# Setd6 (N-lysine methyltransferase SETD6) in Mus musculus

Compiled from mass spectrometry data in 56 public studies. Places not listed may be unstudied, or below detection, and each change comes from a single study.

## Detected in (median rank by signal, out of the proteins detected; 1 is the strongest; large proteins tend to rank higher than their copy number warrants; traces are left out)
  CGR8 cells | rank 1900 of 6000 (1 study)
  lens fiber cells | rank 1300 of 2300 (1 study)
  pancreatic cancer organoids | rank 2600 of 5100 (1 study)
  immortalized macrophages | rank 2800 of 4900 (1 study)
  ML-1 cells | rank 3400 of 7000 (1 study)
  MII oocytes | rank 3000 of 5200 (2 studies, 2800 to 3200)
  embryonic stem cells | rank 3100 of 5500 (8 studies, middle half 2900 to 3200)
  late 2-cell embryo | rank 3000 of 5200 (2 studies, 2900 to 3200)
  embryonic fibroblasts | rank 3800 of 7700 (2 studies, 3700 to 3900)
  naive CD4+ T cells | rank 2900 of 4500 (1 study)
  E0771 cells | rank 3400 of 6000 (1 study)
  spermatocytes | rank 3700 of 7000 (1 study)
  late 1-cell embryo | rank 3200 of 5200 (2 studies, 2900 to 3500)
  B16-F10 cells | rank 3800 of 7400 (1 study)
  neuroblastoma tumor | rank 4100 of 8200 (2 studies, 3500 to 4800)
  RAW264.7 cells | rank 3800 of 6200 (1 study)
  spermatogonia | rank 4300 of 7300 (1 study)
  CD8+ T cells | rank 4200 of 7000 (4 studies, 3200 to 4600)
  B cells | rank 4000 of 6000 (1 study)
  cytotoxic T cells | rank 4000 of 6000 (1 study)
  CD4+ T cells | rank 4300 of 7100 (3 studies, 3100 to 5200)
  Th2 cells | rank 4500 of 7200 (1 study)
  immortalized bone marrow-derived macrophages | rank 4200 of 6300 (1 study)
  testis | rank 5300 of 9600 (2 studies, 5100 to 5500)
  blood progenitor cells | rank 5100 of 8300 (1 study)
  BV-2 cells | rank 4800 of 7100 (2 studies, 4200 to 5300)
  NIH-3T3 cells | rank 4700 of 6800 (1 study)
  hepatoma cells | rank 5200 of 8600 (1 study)
  primary neurons | rank 5600 of 9200 (1 study)

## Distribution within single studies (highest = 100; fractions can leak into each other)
  fractions of neural stem cells: cytosol 100, whole 49

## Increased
  primary B cells from mouse lymph nodes, activated in culture | LPS + IL-4 stimulation vs naive | 2.1x (n=3)
  CD19+ B cells sorted from lymph nodes of adult C57BL/6 mice | LPS and IL-4 (24 h) vs naive | 2.7x (n=3)
  B cells purified from lymph nodes of adult C57BL/6 mice | anti-CD40 + IL-4 (40 h) vs naive | 3.2x (n=3)
  B cells purified from lymph nodes of adult C57BL/6 mice | anti-IgM (40 h) vs naive | 2.3x (n=3)
  B cells purified from lymph nodes of adult C57BL/6 mice | anti-IgM + anti-CD40 (40 h) vs naive | 3.7x (n=3)
  B cells purified from lymph nodes of adult C57BL/6 mice | anti-IgM + anti-CD40 + IL-4 (40 h) vs naive | 5.8x (n=3)
  B cells purified from lymph nodes of adult C57BL/6 mice | anti-IgM + IL-4 (40 h) vs naive | 4.5x (n=3)
  in vitro activated cytotoxic T lymphocytes from mouse, maintained in IL-2 | Usp30 knockout vs wild type, both restimulated with anti-CD3 for 4.5 h | 1.6x (n=4)
  in vitro activated cytotoxic T lymphocytes from mouse, maintained in IL-2 | Usp30 knockout vs wild type, both restimulated with anti-CD3 for 4.5 h plus cycloheximide | 1.7x (n=4)
  mouse embryonic fibroblasts and early iPSC colonies during reprogramming with Yamanaka factors | day 3 vs day 0 of reprogramming, wild-type | 3.4x (n=3)
  mouse embryonic fibroblasts and early iPSC colonies during reprogramming with Yamanaka factors | day 3 vs day 0 of reprogramming, CYLD-deficient | quantified only in KO day 3 (n=3)
  cytoplasmic fraction of livers from 3-month-old C57BL/6 mice | hepatocyte-specific Atg7 knockout vs control | 2.2x
  allograft tumors of mouse melanoma cells grown in C57BL/6 mice | Ndufs4 knockout vs non-targeting control | 1.5x (n=4)

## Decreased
  splenic follicular B cells from mice, sorted and activated in culture with anti-IgM and IL-4 for 24 h | Myc knockout vs control | 1.8x (n=3)
  mouse embryonic fibroblasts and early iPSC colonies during reprogramming with Yamanaka factors | CYLD-deficient vs wild-type, day 3 of reprogramming | 2.1x (n=3)
  mouse embryonic fibroblasts and early iPSC colonies during reprogramming with Yamanaka factors | CYLD-deficient vs wild-type, day 4 of reprogramming | 1.8x (n=3)
  mouse E14Tg2a embryonic stem cells | epiblast-like stem cells (72 h) vs 2iL ground state | 1.6x (n=3)
  mouse E14Tg2a embryonic stem cells | 2iL to serum/LIF for 1 day vs 2iL | quantified only in 2iL ground state (n=3)
  mouse E14Tg2a embryonic stem cells | CHIR99021 only (PD0325901 withdrawn) for 3 days vs 2iL | quantified only in 2iL control (n=3)
  mouse embryonic stem cell-derived gastruloids | 48 h vs 0 h | 2.8x (n=3)
  mouse embryonic stem cell-derived gastruloids | 72 h vs 0 h | 2.7x (n=3)
  mouse embryonic stem cell-derived gastruloids | 96 h vs 0 h | quantified only in 0 h (n=3)
  immortalized mouse macrophages (wild type) | LPS (6 h) vs untreated | 2.3x (n=3)
  immortalized mouse macrophages (wild type) | LPS (24 h) vs untreated | 2.4x (n=3)
  immortalized mouse macrophages with CRISPR MARCKS knockout | LPS (6 h) vs untreated, in MARCKS knockout cells | 2x (n=3)
  immortalized mouse macrophages with CRISPR MARCKS knockout | LPS (24 h) vs untreated, in MARCKS knockout cells | 1.9x (n=3)
  liver of mice | CDAHFD vs regular chow | 1.8x (n=6)
  liver of mice on Western diet | UCP1/SUCNR1 double knockout vs UCP1 knockout, both on Western diet | 1.3x
  cytoplasmic fraction of livers from 3-month-old C57BL/6 mice | p62 S351A knock-in vs p62 wild type, both with hepatocyte Atg7 knockout | 1.8x
  cytoplasmic fraction of livers from 3-month-old C57BL/6 mice | p62 T352A knock-in vs p62 wild type, both with hepatocyte Atg7 knockout | 1.7x
  oocyte-like cells (mini-oocytes) induced in culture from mouse embryonic stem cells vs fully grown oocytes collected from ovaries of mice | 4F mini-oocytes (day 21) vs in vivo fully grown oocytes | 2.3x (n=3)
  RAW264.7-Dox-Cas9 mouse macrophage cells with Cas9 induced by doxycycline | LPS vs untreated, in ROSA control knockout cells | 1.5x (n=3)
  right ventricle of mice | Pkp2 conditional knockout vs control | 1.6x (n=5)
  testes of postnatal day 14 mice | Stra8-Cre Rnu11 (U11 snRNA) knockout vs control | 1.5x (n=3)

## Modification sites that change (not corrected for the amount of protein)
  S14 phosphorylation (Q9CWY3): mouse Ba/F3 pro-B cells expressing JAK2 V617F | MEK inhibitor vs DMSO | 2.7x lower (n=4)
  S14 phosphorylation (Q9CWY3): mouse Ba/F3 pro-B cells expressing JAK2 V617F | Ybx1 shRNA knockdown vs non-targeting shRNA | 1.9x lower (n=4)
  S22 phosphorylation (Q9CWY3): mouse 3T3-L1 adipocytes differentiated in culture | chronic insulin vs untreated, both insulin-stimulated | 2x lower (n=4)
  S22 phosphorylation (Q9CWY3): mouse Ba/F3 pro-B cells expressing JAK2 V617F | MEK inhibitor vs DMSO | quantified only in DMSO (n=4)